Methanococcus maripaludis cimA – Putative (R)-citramalate synthase CimA

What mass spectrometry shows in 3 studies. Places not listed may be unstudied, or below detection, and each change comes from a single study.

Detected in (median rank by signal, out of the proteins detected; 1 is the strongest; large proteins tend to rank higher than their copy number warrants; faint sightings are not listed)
  cultured cells [no. 320 of 730 (3 studies, 190 to 460)]
  cultured cells (Methanococcus maripaludis with Desulfovibrio vulgaris) [no. 940 of 3000 (1 study)]

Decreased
  syntrophic coculture of Methanococcus maripaludis and Desulfovibrio vulgaris; HR2 coculture sample 1000 vs ancestral coculture: 1.5× (n=5)